# FADS6 (Fatty acid desaturase 6), Homo sapiens [Q8N9I5]

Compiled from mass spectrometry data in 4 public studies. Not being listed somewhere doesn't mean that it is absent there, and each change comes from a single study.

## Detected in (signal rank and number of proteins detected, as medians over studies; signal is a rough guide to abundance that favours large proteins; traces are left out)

intestinal organoid monolayers (Homo sapiens with microbial community)	#3600 of 6300 (1 study)
Caco-2 cells	#3300 of 5200 (1 study)
induced hepatocytes	#3700 of 5900 (1 study)

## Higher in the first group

adrenocortical tumour vs normal adrenal tissue — adrenal gland tissue from children — 2x (n=32)
induced hepatocytes vs iPSCs, both control — induced hepatocytes differentiated from human iPSCs in culture vs human induced pluripotent stem cells — quantified only in iHep control (n=5)